Tb927.8.2030 (Posterior and Ventral Edge protein 1), Trypanosoma brucei [Tb927.8.2030:mRNA-p1]

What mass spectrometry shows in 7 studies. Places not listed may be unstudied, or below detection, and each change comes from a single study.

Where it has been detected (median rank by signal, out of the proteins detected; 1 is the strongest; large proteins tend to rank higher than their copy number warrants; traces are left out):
* bloodstream form — #370 of 3900 (1 study)
* cultured cells — #380 of 3700 (4 studies, 150 to 470)

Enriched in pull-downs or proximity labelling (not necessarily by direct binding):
* streptavidin pull-downs of biotinylated proteins from Trypanosoma brucei bloodstream-form cells | PABP1-TurboID pull-down vs untagged wild-type control | quantified only in PABP1 bait (n=3)
* streptavidin pull-downs from procyclic Trypanosoma brucei cells | ALPH1-TurboID (endogenous) vs parental cells without TurboID | quantified only in ALPH1 endogenous (n=2)